Title: Effect of PDK1 inhibition on proteins secreted by TCR-restimulated mouse P14 cytotoxic T cells

Expanded P14 cytotoxic T lymphocytes were restimulated with the gp33–41 peptide for 4 hours in serum-free medium with IL-2, with vehicle or with an inhibitor of PDK1. PDK1 is the kinase that phosphorylates and activates AKT and several other AGC kinases downstream of PI3K. The culture supernatants were then compared by mass spectrometry.

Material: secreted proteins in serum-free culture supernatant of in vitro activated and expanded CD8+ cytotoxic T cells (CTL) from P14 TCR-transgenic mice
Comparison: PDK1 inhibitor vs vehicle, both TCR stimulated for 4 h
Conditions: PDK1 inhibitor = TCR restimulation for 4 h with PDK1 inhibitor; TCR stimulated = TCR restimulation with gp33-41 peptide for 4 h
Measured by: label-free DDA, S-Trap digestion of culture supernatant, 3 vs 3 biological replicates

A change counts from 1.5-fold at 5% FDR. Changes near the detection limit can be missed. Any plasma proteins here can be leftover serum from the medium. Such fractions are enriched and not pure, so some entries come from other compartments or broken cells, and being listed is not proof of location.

Of 1313 proteins compared, none was higher and 3 lower in “PDK1 inhibitor” than in “TCR stimulated”.

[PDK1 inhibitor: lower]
Il3 — 140x, 2/2 agree, q=0.0009
Ifng — 21x, 3/3 agree, q=0.0008
Tnf — 8.8x, 3/3 agree, q=0.01

IL-3, interferon gamma and TNF are all lower with the PDK1 inhibitor, so the effect centres on TCR-induced effector cytokines. The single increased protein, the cytoplasmic Rho GDP-dissociation inhibitor 1, changes far less than these cytokines do.